Csrp1 – Cysteine and glycine-rich protein 1 in Cricetulus griseus

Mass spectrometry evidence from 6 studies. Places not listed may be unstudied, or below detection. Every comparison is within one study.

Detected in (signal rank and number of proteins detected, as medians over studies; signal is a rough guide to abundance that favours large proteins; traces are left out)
* CHO-K1 cells — #290 of 3000 (5 studies, 160 to 920)
* CHO cells — #400 of 1100 (1 study)
* CHO-K1GS cells — #1700 of 4700 (1 study)

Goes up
* concentrated feed (hyperosmolality) vs control medium addition, day 6 [CHO DP-12 cells in fed-batch suspension culture, day 6]: 1.9x (n=4)